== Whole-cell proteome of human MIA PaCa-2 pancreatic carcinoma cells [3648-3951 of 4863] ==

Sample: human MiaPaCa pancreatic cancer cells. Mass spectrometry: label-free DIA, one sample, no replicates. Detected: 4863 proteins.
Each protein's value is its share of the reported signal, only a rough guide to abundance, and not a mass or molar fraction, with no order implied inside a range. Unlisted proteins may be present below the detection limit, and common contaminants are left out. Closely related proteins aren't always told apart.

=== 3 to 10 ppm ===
gene	accession	protein
ACOT8	O14734	Acyl-coenzyme A thioesterase 8
ACP2	P11117	Lysosomal acid phosphatase
ADAM17	P78536	Disintegrin and metalloproteinase domain-containing protein 17
AGPAT1	Q99943	1-acyl-sn-glycerol-3-phosphate acyltransferase alpha
AGPAT3	Q9NRZ7	1-acyl-sn-glycerol-3-phosphate acyltransferase gamma
AKAP13	Q12802	A-kinase anchor protein 13
ALDH5A1	P51649	Succinate-semialdehyde dehydrogenase, mitochondrial
ALG1	Q9BT22	Chitobiosyldiphosphodolichol beta-mannosyltransferase
ALG13	Q9NP73	UDP-N-acetylglucosamine transferase subunit ALG13
ALG6	Q9Y672	Dolichyl pyrophosphate Man9GlcNAc2 alpha-1,3-glucosyltransferase
ANKRD17	O75179	Ankyrin repeat domain-containing protein 17
ANO6	Q4KMQ2	Anoctamin-6
ANXA13	P27216	Annexin A13
ARFIP2	P53365	Arfaptin-2
ARHGEF7	Q14155	Rho guanine nucleotide exchange factor 7
ARIH2	O95376	E3 ubiquitin-protein ligase ARIH2
ARL4C	P56559	ADP-ribosylation factor-like protein 4C
ARMC8	Q8IUR7	Armadillo repeat-containing protein 8
ARMT1	Q9H993	Damage-control phosphatase ARMT1
ASCC1	Q8N9N2	Activating signal cointegrator 1 complex subunit 1
ASCC2	Q9H1I8	Activating signal cointegrator 1 complex subunit 2
ATAD3B	Q5T9A4	ATPase family AAA domain-containing protein 3B
ATL2	Q8NHH9	Atlastin-2
AVL9	Q8NBF6	Late secretory pathway protein AVL9 homolog
B3GAT3	O94766	Galactosylgalactosylxylosylprotein 3-beta-glucuronosyltransferase 3
BICDL2	A1A5D9	BICD family-like cargo adapter 2
BIN3	Q9NQY0	Bridging integrator 3
BRD2	P25440	Bromodomain-containing protein 2
BST2	Q10589	Bone marrow stromal antigen 2
BUD23	O43709	18S rRNA (guanine-N(7))-methyltransferase
CARD16	Q5EG05	Caspase recruitment domain-containing protein 16
CASC3	O15234	Protein CASC3
CASP7	P55210	Caspase-7
CBLL1	Q75N03	E3 ubiquitin-protein ligase Hakai
CCDC97	Q96F63	Coiled-coil domain-containing protein 97
CCNH	P51946	Cyclin-H
CCNT1	O60563	Cyclin-T1
CD109	Q6YHK3	CD109 antigen
CD99L2	Q8TCZ2	CD99 antigen-like protein 2
CDC42BPA	Q5VT25	Serine/threonine-protein kinase MRCK alpha
CDK16	Q00536	Cyclin-dependent kinase 16
CEP41	Q9BYV8	Centrosomal protein of 41 kDa
CEP55	Q53EZ4	Centrosomal protein of 55 kDa
CGGBP1	Q9UFW8	CGG triplet repeat-binding protein 1
CHMP6	Q96FZ7	Charged multivesicular body protein 6
CLCC1	Q96S66	Chloride channel CLIC-like protein 1
CLMN	Q96JQ2	Calmin
CLN6	Q9NWW5	Ceroid-lipofuscinosis neuronal protein 6
CLP1	Q92989	Polyribonucleotide 5'-hydroxyl-kinase Clp1
CNOT2	Q9NZN8	CCR4-NOT transcription complex subunit 2
COA6	Q5JTJ3	Cytochrome c oxidase assembly factor 6 homolog
COG4	Q9H9E3	Conserved oligomeric Golgi complex subunit 4
COL12A1	Q99715	Collagen alpha-1(XII) chain
COL5A2	P05997	Collagen alpha-2(V) chain
COMMD2	Q86X83	COMM domain-containing protein 2
COMMD8	Q9NX08	COMM domain-containing protein 8
COQ7	Q99807	NADPH-dependent 3-demethoxyubiquinone 3-hydroxylase, mitochondrial
COX11	Q9Y6N1	Cytochrome c oxidase assembly protein COX11, mitochondrial
CPD	O75976	Carboxypeptidase D
CPNE2	Q96FN4	Copine-2
CPNE7	Q9UBL6	Copine-7
CPSF4	O95639	Cleavage and polyadenylation specificity factor subunit 4
CSNK1G3	Q9Y6M4	Casein kinase I isoform gamma-3
CSRP2	Q16527	Cysteine and glycine-rich protein 2
CTSH	P09668	Pro-cathepsin H
CUEDC2	Q9H467	CUE domain-containing protein 2
CUX1	Q13948	Protein CASP
CYBC1	Q9BQA9	Cytochrome b-245 chaperone 1
CYP20A1	Q6UW02	Cytochrome P450 20A1
DDHD2	O94830	Triacylglycerol hydrolase DDHD2
DERL1	Q9BUN8	Derlin-1
DHRS1	Q96LJ7	Dehydrogenase/reductase SDR family member 1
DHX37	Q8IY37	Probable ATP-dependent RNA helicase DHX37
DNAJC5	Q9H3Z4	DnaJ homolog subfamily C member 5
DOCK10	Q96BY6	Dedicator of cytokinesis protein 10
DVL2	O14641	Segment polarity protein dishevelled homolog DVL-2
ECT2	Q9H8V3	Protein ECT2
EGLN1	Q9GZT9	Egl nine homolog 1
ELMOD2	Q8IZ81	ELMO domain-containing protein 2
ELOA	Q14241	Elongin-A
ENDOD1	O94919	Endonuclease domain-containing 1 protein
ERAP2	Q6P179	Endoplasmic reticulum aminopeptidase 2
EREG	O14944	Proepiregulin
ERG28	Q9UKR5	Ergosterol biosynthetic protein 28 homolog
FAM118B	Q9BPY3	Protein FAM118B
FAM20B	O75063	Glycosaminoglycan xylosylkinase
FARS2	O95363	Phenylalanine--tRNA ligase, mitochondrial
FBLIM1	Q8WUP2	Filamin-binding LIM protein 1
FHL3	Q13643	Four and a half LIM domains protein 3
FNDC3A	Q9Y2H6	Fibronectin type-III domain-containing protein 3A
FTSJ1	Q9UET6	tRNA (cytidine(32)/guanosine(34)-2'-O)-methyltransferase
FUNDC2	Q9BWH2	FUN14 domain-containing protein 2
FXN	Q16595	Frataxin, mitochondrial
GATD1	Q8NB37	Glutamine amidotransferase-like class 1 domain-containing protein 1
GBP1	P32455	Guanylate-binding protein 1
GCSH	P23434	Glycine cleavage system H protein, mitochondrial
GDA	Q9Y2T3	Guanine deaminase
GGCX	P38435	Vitamin K-dependent gamma-carboxylase
GGT1	P19440	Glutathione hydrolase 1 proenzyme
GINS3	Q9BRX5	DNA replication complex GINS protein PSF3
GOLGA7	Q7Z5G4	Golgin subfamily A member 7
GOLPH3L	Q9H4A5	Golgi phosphoprotein 3-like
GOSR1	O95249	Golgi SNAP receptor complex member 1
GPR107	Q5VW38	Protein GPR107
GPRC5C	Q9NQ84	G-protein coupled receptor family C group 5 member C
HDHD2	Q9H0R4	Haloacid dehalogenase-like hydrolase domain-containing protein 2
HECTD3	Q5T447	E3 ubiquitin-protein ligase HECTD3
HELLS	Q9NRZ9	Lymphoid-specific helicase
HMG20A	Q9NP66	High mobility group protein 20A
HNMT	P50135	Histamine N-methyltransferase
HS2ST1	Q7LGA3	Heparan sulfate 2-O-sulfotransferase 1
HSPA12A	O43301	Heat shock 70 kDa protein 12A
HSPA13	P48723	Heat shock 70 kDa protein 13
IFT27	Q9BW83	Intraflagellar transport protein 27 homolog
IKBKG	Q9Y6K9	NF-kappa-B essential modulator
IMPACT	Q9P2X3	Protein IMPACT
INPP5K	Q9BT40	Inositol polyphosphate 5-phosphatase K
INTS11	Q5TA45	Integrator complex subunit 11
INTS14	Q96SY0	Integrator complex subunit 14
ISCA2	Q86U28	Iron-sulfur cluster assembly 2 homolog, mitochondrial
ISOC2	Q96AB3	Isochorismatase domain-containing protein 2
ITGA5	P08648	Integrin alpha-5
ITGB5	P18084	Integrin beta-5
ITPRID2	P28290	Protein ITPRID2
KIF13B	Q9NQT8	Kinesin-like protein KIF13B
KIF23	Q02241	Kinesin-like protein KIF23
KNOP1	Q1ED39	Lysine-rich nucleolar protein 1
KNSTRN	Q9Y448	Small kinetochore-associated protein
KTI12	Q96EK9	Protein KTI12 homolog
LAD1	O00515	Ladinin-1
LRCH3	Q96II8	DISP complex protein LRCH3
LSM14B	Q9BX40	Protein LSM14 homolog B
LUC7L	Q9NQ29	Putative RNA-binding protein Luc7-like 1
LYRM4	Q9HD34	LYR motif-containing protein 4
MAP4K5	Q9Y4K4	Mitogen-activated protein kinase kinase kinase kinase 5
MAPKAPK2	P49137	MAP kinase-activated protein kinase 2
MAPRE3	Q9UPY8	Microtubule-associated protein RP/EB family member 3
MBNL2	Q5VZF2	Muscleblind-like protein 2
MBOAT2	Q6ZWT7	Membrane-bound glycerophospholipid O-acyltransferase 2
MED15	Q96RN5	Mediator of RNA polymerase II transcription subunit 15
MED17	Q9NVC6	Mediator of RNA polymerase II transcription subunit 17
MED20	Q9H944	Mediator of RNA polymerase II transcription subunit 20
MED27	Q6P2C8	Mediator of RNA polymerase II transcription subunit 27
METTL13	Q8N6R0	eEF1A lysine and N-terminal methyltransferase
MICALL1	Q8N3F8	MICAL-like protein 1
MIPEP	Q99797	Mitochondrial intermediate peptidase
MKLN1	Q9UL63	Muskelin
MKRN2	Q9H000	E3 ubiquitin-protein ligase makorin-2
MMAB	Q96EY8	Corrinoid adenosyltransferase MMAB
MMP7	P09237	Matrilysin
MMTAG2	Q9BU76	Multiple myeloma tumor-associated protein 2
MOB2	Q70IA6	MOB kinase activator 2
MORC3	Q14149	MORC family CW-type zinc finger protein 3
MRPL32	Q9BYC8	Large ribosomal subunit protein bL32m
MRPL35	Q9NZE8	Large ribosomal subunit protein bL35m
MRPS18C	Q9Y3D5	Small ribosomal subunit protein bS18m
MTARC2	Q969Z3	Mitochondrial amidoxime reducing component 2
MTHFS	P49914	5-formyltetrahydrofolate cyclo-ligase
MVK	Q03426	Mevalonate kinase
MYO5B	Q9ULV0	Unconventional myosin-Vb
NDC1	Q9BTX1	Nucleoporin NDC1
NDUFAF1	Q9Y375	Complex I intermediate-associated protein 30, mitochondrial
NEDD1	Q8NHV4	Protein NEDD1
NEMP1	O14524	Nuclear envelope integral membrane protein 1
NFAT5	O94916	Nuclear factor of activated T-cells 5
NIPBL	Q6KC79	Nipped-B-like protein
NKAP	Q8N5F7	NF-kappa-B-activating protein
NMNAT1	Q9HAN9	Nicotinamide/nicotinic acid mononucleotide adenylyltransferase 1
NMRAL1	Q9HBL8	NmrA-like family domain-containing protein 1
NOP10	Q9NPE3	H/ACA ribonucleoprotein complex subunit 3
NOPCHAP1	Q8N5I9	NOP protein chaperone 1
NR2C2AP	Q86WQ0	Nuclear receptor 2C2-associated protein
NR3C1	P04150	Glucocorticoid receptor
NRAS	P01111	GTPase NRas
NUDT16L1	Q9BRJ7	Tudor-interacting repair regulator protein
ODR4	Q5SWX8	Protein odr-4 homolog
OS9	Q13438	Protein OS-9
OTUD4	Q01804	OTU domain-containing protein 4
PARD3	Q8TEW0	Partitioning defective 3 homolog
PAXX	Q9BUH6	Protein PAXX
PDLIM2	Q96JY6	PDZ and LIM domain protein 2
PFKFB2	O60825	6-phosphofructo-2-kinase/fructose-2,6-bisphosphatase 2
PHC2	Q8IXK0	Polyhomeotic-like protein 2
PHF14	O94880	PHD finger protein 14
PHYH	O14832	Phytanoyl-CoA dioxygenase, peroxisomal
PI4KA	P42356	Phosphatidylinositol 4-kinase alpha
PI4KB	Q9UBF8	Phosphatidylinositol 4-kinase beta
PIK3C3	Q8NEB9	Phosphatidylinositol 3-kinase catalytic subunit type 3
PLAUR	Q03405	Urokinase plasminogen activator surface receptor
PLSCR1	O15162	Phospholipid scramblase 1
PNPLA2	Q96AD5	Patatin-like phospholipase domain-containing protein 2
POGLUT2	Q6UW63	Protein O-glucosyltransferase 2
POM121	Q96HA1	Nuclear envelope pore membrane protein POM 121
POP7	O75817	Ribonuclease P protein subunit p20
POSTN	Q15063	Periostin
PPP2R5C	Q13362	Serine/threonine-protein phosphatase 2A 56 kDa regulatory subunit gamma isoform
PRKAB1	Q9Y478	5'-AMP-activated protein kinase subunit beta-1
PRORP	O15091	Mitochondrial ribonuclease P catalytic subunit
PRXL2A	Q9BRX8	Peroxiredoxin-like 2A
QPCTL	Q9NXS2	Glutaminyl-peptide cyclotransferase-like protein
QTRT2	Q9H974	Queuine tRNA-ribosyltransferase accessory subunit 2
RAB6B	Q9NRW1	Ras-related protein Rab-6B
RABEPK	Q7Z6M1	Rab9 effector protein with kelch motifs
RABL3	Q5HYI8	Rab-like protein 3
RANBP6	O60518	Ran-binding protein 6
RBBP9	O75884	Serine hydrolase RBBP9
RBM7	Q9Y580	RNA-binding protein 7
RDH13	Q8NBN7	Retinol dehydrogenase 13
RHOF	Q9HBH0	Rho-related GTP-binding protein RhoF
RHOT1	Q8IXI2	Mitochondrial Rho GTPase 1
RIMOC1	A6NDU8	RAB7A-interacting MON1-CCZ1 complex subunit 1
RNF2	Q99496	E3 ubiquitin-protein ligase RING2
RPL22L1	Q6P5R6	Ribosomal protein eL22-like
RPP38	P78345	Ribonuclease P protein subunit p38
RPS19BP1	Q86WX3	Active regulator of SIRT1
RPTOR	Q8N122	Regulatory-associated protein of mTOR
RTL8C	A6ZKI3	Retrotransposon Gag-like protein 8C
SCAF11	Q99590	Protein SCAF11
SCAMP2	O15127	Secretory carrier-associated membrane protein 2
SCARB1	Q8WTV0	Scavenger receptor class B member 1
SCYL2	Q6P3W7	SCY1-like protein 2
SDCBP2	Q9H190	Syntenin-2
SEC24D	O94855	Protein transport protein Sec24D
SELENOF	O60613	Selenoprotein F
SETD7	Q8WTS6	Histone-lysine N-methyltransferase SETD7
SETX	Q7Z333	Probable helicase senataxin
SHCBP1	Q8NEM2	SHC SH2 domain-binding protein 1
SIAE	Q9HAT2	Sialate O-acetylesterase
SIRT3	Q9NTG7	NAD-dependent protein deacetylase sirtuin-3, mitochondrial
SLC12A2	P55011	Solute carrier family 12 member 2
SLC25A15	Q9Y619	Mitochondrial ornithine transporter 1
SLC67A1	Q96BI1	Solute carrier family 67 member A1
SLFN5	Q08AF3	Schlafen family member 5
SMAP1	Q8IYB5	Stromal membrane-associated protein 1
SP1	P08047	Transcription factor Sp1
SPRY2	O43597	Protein sprouty homolog 2
STAT2	P52630	Signal transducer and activator of transcription 2
STEEP1	Q9H5V9	STING ER exit protein
STK4	Q13043	Serine/threonine-protein kinase 4
STX10	O60499	Syntaxin-10
STX16	O14662	Syntaxin-16
SUGP1	Q8IWZ8	SURP and G-patch domain-containing protein 1
SURF1	Q15526	Surfeit locus protein 1
SYNGR2	O43760	Synaptogyrin-2
TAF10	Q12962	Transcription initiation factor TFIID subunit 10
TAF5	Q15542	Transcription initiation factor TFIID subunit 5
TAMM41	Q96BW9	Phosphatidate cytidylyltransferase, mitochondrial
TBC1D10B	Q4KMP7	TBC1 domain family member 10B
TBP	P20226	TATA-box-binding protein
TCF25	Q9BQ70	Ribosome quality control complex subunit TCF25
TDRKH	Q9Y2W6	Tudor and KH domain-containing protein
TEAD1	P28347	Transcriptional enhancer factor TEF-1
TEX264	Q9Y6I9	Testis-expressed protein 264
THADA	Q6YHU6	tRNA (32-2'-O)-methyltransferase regulator THADA
THEM6	Q8WUY1	Protein THEM6
TJP2	Q9UDY2	Tight junction protein 2
TMEM230	Q96A57	Transmembrane protein 230
TMEM30A	Q9NV96	Cell cycle control protein 50A
TMEM87A	Q8NBN3	Transmembrane protein 87A
TMEM9B	Q9NQ34	Transmembrane protein 9B
TMUB1	Q9BVT8	Transmembrane and ubiquitin-like domain-containing protein 1
TMX4	Q9H1E5	Thioredoxin-related transmembrane protein 4
TNFRSF10B	O14763	Tumor necrosis factor receptor superfamily member 10B
TOE1	Q96GM8	Target of EGR1 protein 1
TP53I11	O14683	Tumor protein p53-inducible protein 11
TPRKB	Q9Y3C4	EKC/KEOPS complex subunit TPRKB
TRIAP1	O43715	TP53-regulated inhibitor of apoptosis 1
TRIM33	Q9UPN9	E3 ubiquitin-protein ligase TRIM33
TRMT2A	Q8IZ69	tRNA (uracil-5-)-methyltransferase homolog A
TSPAN4	O14817	Tetraspanin-4
TSSC4	Q9Y5U2	U5 small nuclear ribonucleoprotein TSSC4
TTC19	Q6DKK2	Tetratricopeptide repeat protein 19, mitochondrial
TTI1	O43156	TELO2-interacting protein 1 homolog
UBE2R2	Q712K3	Ubiquitin-conjugating enzyme E2 R2
UBE2T	Q9NPD8	Ubiquitin-conjugating enzyme E2 T
UBR2	Q8IWV8	E3 ubiquitin-protein ligase UBR2
UBR7	Q8N806	Putative E3 ubiquitin-protein ligase UBR7
UNC13D	Q70J99	Protein unc-13 homolog D
UNG	P13051	Uracil-DNA glycosylase
USE1	Q9NZ43	Vesicle transport protein USE1
USP22	Q9UPT9	Ubiquitin carboxyl-terminal hydrolase 22
USP4	Q13107	Ubiquitin carboxyl-terminal hydrolase 4
USP8	P40818	Ubiquitin carboxyl-terminal hydrolase 8
VAMP5	O95183	Vesicle-associated membrane protein 5
VAMP8	Q9BV40	Vesicle-associated membrane protein 8
VIPAS39	Q9H9C1	Spermatogenesis-defective protein 39 homolog
VPS11	Q9H270	Vacuolar protein sorting-associated protein 11 homolog
VPS33A	Q96AX1	Vacuolar protein sorting-associated protein 33A
VPS52	Q8N1B4	Vacuolar protein sorting-associated protein 52 homolog
VPS53	Q5VIR6	Vacuolar protein sorting-associated protein 53 homolog
VTI1A	Q96AJ9	Vesicle transport through interaction with t-SNAREs homolog 1A
WDR13	Q9H1Z4	WD repeat-containing protein 13
WDR89	Q96FK6	WD repeat-containing protein 89
WIPF2	Q8TF74	WAS/WASL-interacting protein family member 2
XIAP	P98170	E3 ubiquitin-protein ligase XIAP
YIF1B	Q5BJH7	Protein YIF1B
YPEL5	P62699	Protein yippee-like 5
ZBTB8OS	Q8IWT0	Protein archease
ZC3H13	Q5T200	Zinc finger CCCH domain-containing protein 13
ZC3H7A	Q8IWR0	Zinc finger CCCH domain-containing protein 7A
ZNF148	Q9UQR1	Zinc finger protein 148
ZNF280C	Q8ND82	Zinc finger protein 280C
ZNF384	Q8TF68	Zinc finger protein 384
ZWILCH	Q9H900	Protein zwilch homolog